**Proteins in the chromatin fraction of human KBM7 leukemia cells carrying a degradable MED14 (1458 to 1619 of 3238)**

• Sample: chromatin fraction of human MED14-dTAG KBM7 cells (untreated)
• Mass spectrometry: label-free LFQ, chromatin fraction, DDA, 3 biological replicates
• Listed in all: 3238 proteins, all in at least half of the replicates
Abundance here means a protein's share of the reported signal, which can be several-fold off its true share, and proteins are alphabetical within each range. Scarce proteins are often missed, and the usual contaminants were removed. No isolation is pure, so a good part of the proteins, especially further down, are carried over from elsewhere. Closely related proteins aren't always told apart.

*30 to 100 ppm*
Aconitate hydratase, mitochondrial (ACO2): usual location: mitochondrion; Fatty acid CoA ligase Acsl3 (ACSL3): usual location: mitochondrion and peroxisome; Activator of 90 kDa heat shock protein ATPase homolog 1 (AHSA1): usual location: cytoplasm and cytosol; Aminoacyl tRNA synthase complex-interacting multifunctional protein 2 (AIMP2): usual location: cytoplasm and cytosol; A-kinase anchor protein 17A (AKAP17A): usual location: nucleus; Aldo-keto reductase family 1 member A1 (AKR1A1): usual location: cytoplasm and cytosol; Anaphase-promoting complex subunit 4 (ANAPC4): usual location: nucleus; Actin-related protein 2/3 complex subunit 4 (ARPC4): usual location: cytoplasm and cytoskeleton; ATP synthase F(0) complex subunit e, mitochondrial (ATP5ME): usual location: mitochondrion; V-type proton ATPase subunit B, brain isoform (ATP6V1B2/ATP6V1B1): usual location: apical cell membrane and melanosome; Ataxin-10 (ATXN10): usual location: cytoplasm and perinuclear region.
BPTF-associated chromatin complex component 1 (BACC1): usual location: nucleus; B-cell CLL/lymphoma 7 protein family member C (BCL7C); BCORL1; BEN domain-containing protein 3 (BEND3): usual location: nucleus and nucleolus; Caprin-1 (CAPRIN1): usual location: cytoplasm and cytoplasmic ribonucleoprotein granule; Carbonyl reductase [NADPH] 1 (CBR1): usual location: cytoplasm; Chromobox protein homolog 8 (CBX8): usual location: nucleus; Coiled-coil domain-containing protein 12 (CCDC12); G2/mitotic-specific cyclin-B2 (CCNB2); Cyclin-dependent kinase 9 (CDK9): usual location: nucleus and cytoplasm; Cilia- and flagella-associated protein 20 (CFAP20): usual location: nucleus and cytoplasm.
Protein cholesin (CHLSN): usual location: secreted; Cullin-3 (CUL3): usual location: nucleus and Golgi; CWF19-like protein 1 (CWF19L1); CWF19-like protein 2 (CWF19L2); CXXC-type zinc finger protein 1 (CXXC1): usual location: nucleus; Cytochrome c (CYCS): usual location: mitochondrion; Delta(24)-sterol reductase (DHCR24): usual location: endoplasmic reticulum and Golgi; ATP-dependent RNA helicase DHX30 (DHX30): usual location: cytoplasm and mitochondrion; Pre-mRNA-splicing factor ATP-dependent RNA helicase PRP16 (DHX38): usual location: nucleus; Protein diaphanous homolog 1 (DIAPH1): usual location: cell membrane and cell projection; Disco-interacting protein 2 homolog B (DIP2B): usual location: cell projection and dendrite.
DnaJ homolog subfamily A member 3, mitochondrial (DNAJA3): usual location: mitochondrion and cytoplasm; DnaJ homolog subfamily B member 1 (DNAJB1): usual location: cytoplasm and nucleus; Eukaryotic translation elongation factor 1 epsilon-1 (EEF1E1): usual location: cytoplasm and cytosol; Eukaryotic translation initiation factor 1 (EIF1/EIF1B): usual location: cytoplasm; Eukaryotic translation initiation factor 3 subunit F (EIF3F): usual location: cytoplasm; ER membrane protein complex subunit 3 (EMC3): usual location: endoplasmic reticulum; Ena/VASP-like protein (EVL): usual location: cytoplasm and cytoskeleton; Exocyst complex component 1 (EXOC1): usual location: midbody and midbody ring; Exocyst complex component 7 (EXOC7): usual location: cytoplasm and cytosol; Exosome complex component RRP43 (EXOSC8): usual location: cytoplasm and nucleus; Peptidyl-prolyl cis-trans isomerase FKBP8 (FKBP8): usual location: mitochondrion.
Filamin-A (FLNA): usual location: cytoplasm and cell cortex; Protein FRG1 (FRG1): usual location: nucleus and cajal body; RNA-binding protein FXR1 (FXR1): usual location: cytoplasm and cytoplasmic ribonucleoprotein granule; Ras GTPase-activating protein-binding protein 2 (G3BP2): usual location: cytoplasm and stress granule; Guanine nucleotide-binding protein-like 3-like protein (GNL3L): usual location: nucleus and nucleolus; Glycogen synthase kinase-3 beta (GSK3B): usual location: cytoplasm and nucleus; Eukaryotic peptide chain release factor GTP-binding subunit ERF3A (GSPT1); Holocytochrome c-type synthase (HCCS): usual location: mitochondrion and membrane; Hepatoma-derived growth factor-related protein 2 (HDGFL2): usual location: nucleus and cytoplasm; Hexokinase-2 (HK2): usual location: mitochondrion and cytoplasm; Very-long-chain 3-oxoacyl-CoA reductase (HSD17B12): usual location: endoplasmic reticulum.
Insulin-like growth factor 2 mRNA-binding protein 3 (IGF2BP3): usual location: nucleus and cytoplasm; Integrator complex subunit 12 (INTS12): usual location: nucleus; Pre-mRNA-splicing factor ISY1 homolog (ISY1): usual location: nucleus; Protein Jade-3 (JADE3); Lysine--tRNA ligase (KARS1): usual location: cytoplasm and cytosol; Kinesin-like protein KIF20B (KIF20B): usual location: nucleus and cytoplasm; Histone-lysine N-methyltransferase 2D (KMT2D): usual location: nucleus; LIM domain-binding protein 1 (LDB1): usual location: nucleus; Protein ERGIC-53 (LMAN1): usual location: endoplasmic reticulum and Golgi; DISP complex protein LRCH3 (LRCH3): usual location: cytoplasm; Ligand-dependent nuclear receptor-interacting factor 1 (LRIF1): usual location: chromosome and nucleus.
Putative RNA-binding protein Luc7-like 1 (LUC7L); Acyl-protein thioesterase 1 (LYPLA1): usual location: cytoplasm and cell membrane; Serine/threonine-protein kinase MARK2 (MARK2): usual location: cell membrane and cytoplasm; Menin (MEN1); Mortality factor 4-like protein 2 (MORF4L2): usual location: nucleus; Ribosome-recycling factor, mitochondrial (MRRF): usual location: mitochondrion; Nucleus accumbens-associated protein 1 (NACC1): usual location: nucleus and cytoplasm; Nucleosome assembly protein 1-like 4 (NAP1L4): usual location: nucleus and cytoplasm; Condensin-2 complex subunit G2 (NCAPG2): usual location: nucleus; BOS complex subunit NCLN (NCLN): usual location: endoplasmic reticulum; NADH dehydrogenase [ubiquinone] 1 alpha subcomplex subunit 7 (NDUFA7): usual location: mitochondrion.
NADH dehydrogenase [ubiquinone] 1 beta subcomplex subunit 9 (NDUFB9): usual location: mitochondrion; Nuclear factor related to kappa-B-binding protein (NFRKB): usual location: nucleus; Protein NipSnap homolog 2 (NIPSNAP2): usual location: mitochondrion; NF-kappa-B-activating protein (NKAP): usual location: nucleus; Nitric oxide synthase-interacting protein (NOSIP): usual location: cytoplasm and nucleus; RNA cytosine C(5)-methyltransferase NSUN2 (NSUN2): usual location: nucleus and nucleolus; Endonuclease III-like protein 1 (NTHL1): usual location: nucleus and mitochondrion; ADP-ribose glycohydrolase OARD1 (OARD1): usual location: nucleus and nucleoplasm; OCIA domain-containing protein 1 (OCIAD1): usual location: endosome; Oxysterol-binding protein-related protein 8 (OSBPL8): usual location: endoplasmic reticulum and nucleus; PAX-interacting protein 1 (PAXIP1): usual location: nucleus and chromosome.
Pericentriolar material 1 protein (PCM1): usual location: cytoplasm and cytoskeleton; PEST proteolytic signal-containing nuclear protein (PCNP): usual location: nucleus; Pyruvate dehydrogenase E1 component subunit alpha, somatic form, mitochondrial (PDHA1): usual location: mitochondrion; Protein pelota homolog (PELO): usual location: cytoplasm; Membrane-associated progesterone receptor component 1 (PGRMC1): usual location: microsome membrane and smooth endoplasmic reticulum membrane; PHD finger protein 10 (PHF10): usual location: nucleus; DNA-directed RNA polymerase I subunit RPA12 (POLR1H): usual location: nucleus and nucleolus; DNA-directed RNA polymerase II subunit RPB4 (POLR2D): usual location: nucleus; Peptidyl-prolyl cis-trans isomerase E (PPIE): usual location: nucleus; Inositol hexakisphosphate and diphosphoinositol-pentakisphosphate kinase 2 (PPIP5K2): usual location: cytoplasm and cytosol; Protein regulator of cytokinesis 1 (PRC1): usual location: nucleus and cytoplasm.
26S proteasome regulatory subunit 10B (PSMC6): usual location: cytoplasm and nucleus; 26S proteasome non-ATPase regulatory subunit 13 (PSMD13); 26S proteasome non-ATPase regulatory subunit 7 (PSMD7); Pumilio homolog 1 (PUM1): usual location: cytoplasm and p-body; Periodic tryptophan protein 1 homolog (PWP1): usual location: nucleus and nucleolus; Pyrroline-5-carboxylate reductase 1, mitochondrial (PYCR1): usual location: mitochondrion; Glutamine--tRNA ligase (QARS1): usual location: cytoplasm and cytosol; E3 ubiquitin-protein ligase RBX1 (RBX1): usual location: cytoplasm and nucleus; MHC class II regulatory factor RFX1 (RFX1): usual location: nucleus; E3 ubiquitin-protein ligase RING1 (RING1): usual location: nucleus; Ribonuclease H2 subunit A (RNASEH2A): usual location: nucleus.
Ribonuclease H2 subunit C (RNASEH2C): usual location: nucleus; Regulation of nuclear pre-mRNA domain-containing protein 1A (RPRD1A): usual location: nucleus; Runt-related transcription factor 3 (RUNX3): usual location: nucleus and cytoplasm; Histone deacetylase complex subunit SAP130 (SAP130): usual location: nucleus; Spliceosome associated factor 3, U4/U6 recycling protein (SART3): usual location: nucleus and nucleoplasm; Stearoyl-CoA desaturase (SCD): usual location: endoplasmic reticulum; Stromal cell-derived factor 2-like protein 1 (SDF2L1): usual location: endoplasmic reticulum; Protein transport protein Sec24C (SEC24C): usual location: cytoplasmic vesicle and copii-coated vesicle membrane; Selenide, water dikinase 1 (SEPHS1): usual location: cell membrane and nucleus; Histone-lysine N-methyltransferase SETD1A (SETD1A): usual location: nucleus and chromosome; Serine hydroxymethyltransferase, cytosolic (SHMT1): usual location: cytoplasm.
Mitochondrial 2-oxoglutarate/malate carrier protein (SLC25A11): usual location: mitochondrion; Electrogenic aspartate/glutamate antiporter SLC25A13, mitochondrial (SLC25A13): usual location: mitochondrion; Long-chain fatty acid transport protein 2 (SLC27A2): usual location: endoplasmic reticulum and peroxisome; Serum response factor-binding protein 1 (SRFBP1): usual location: cytoplasm and perinuclear region; SRSF protein kinase 1 (SRPK1): usual location: cytoplasm and nucleus; Protein SSXT (SS18): usual location: nucleus; Cohesin subunit SA-1 (STAG1): usual location: nucleus and chromosome; Double-stranded RNA-binding protein Staufen homolog 2 (STAU2): usual location: cytoplasm and nucleus; STING ER exit protein (STEEP1): usual location: cytoplasm and endoplasmic reticulum; Testis-expressed protein 30 (TEX30); Transcription factor AP-4 (TFAP4): usual location: nucleus.
Calcium load-activated calcium channel (TMCO1): usual location: endoplasmic reticulum and Golgi; Transmembrane emp24 domain-containing protein 9 (TMED9): usual location: endoplasmic reticulum and Golgi; Target of EGR1 protein 1 (TOE1): usual location: nucleus and nucleolus; Mitochondrial import receptor subunit TOM7 homolog (TOMM7): usual location: mitochondrion; Tonsoku-like protein (TONSL): usual location: nucleus and chromosome; DNA topoisomerase 3-alpha (TOP3A): usual location: mitochondrion; TOX high mobility group box family member 4 (TOX4): usual location: nucleus and chromosome; E3 ubiquitin-protein ligase TRIM33 (TRIM33): usual location: nucleus; Multifunctional methyltransferase subunit TRM112-like protein (TRMT112): usual location: nucleus and nucleoplasm; tRNA (guanine(27)-N(2))-dimethyltransferase (TRMT1L): usual location: nucleus and nucleolus; Pre-rRNA-processing protein TSR1 homolog (TSR1): usual location: nucleus and nucleolus.
NEDD8-conjugating enzyme Ubc12 (UBE2M); Ubiquilin-1 (UBQLN1): usual location: cytoplasm and nucleus; Ubiquitin carboxyl-terminal hydrolase isozyme L1 (UCHL1): usual location: cytoplasm and endoplasmic reticulum; Ubiquitin carboxyl-terminal hydrolase isozyme L5 (UCHL5): usual location: cytoplasm and nucleus; Uridine 5'-monophosphate synthase (UMPS); Regulator of nonsense transcripts 3B (UPF3B): usual location: nucleus and cytoplasm; Vesicle-associated membrane protein-associated protein B/C (VAPB): usual location: endoplasmic reticulum; Vacuolar protein sorting-associated protein 11 homolog (VPS11): usual location: endosome and late endosome membrane; Intermembrane lipid transfer protein VPS13C (VPS13C): usual location: mitochondrion and lipid droplet; YEATS domain-containing protein 4 (YEATS4): usual location: nucleus; YTH domain-containing family protein 2 (YTHDF2): usual location: cytoplasm and cytosol.
14-3-3 protein gamma (YWHAG): usual location: cytoplasm and cytosol; Transcriptional regulator Kaiso (ZBTB33): usual location: nucleus and cytoplasm; E3 ubiquitin-protein ligase ZFP91 (ZFP91): usual location: nucleus; Zinc fingers and homeoboxes protein 1 (ZHX1): usual location: nucleus; Zinc finger protein 24 (ZNF24): usual location: nucleus; Zinc finger protein 644 (ZNF644): usual location: nucleus; Zinc finger protein 687 (ZNF687): usual location: cytoplasm and nucleus; Zinc finger protein 787 (ZNF787): usual location: nucleus.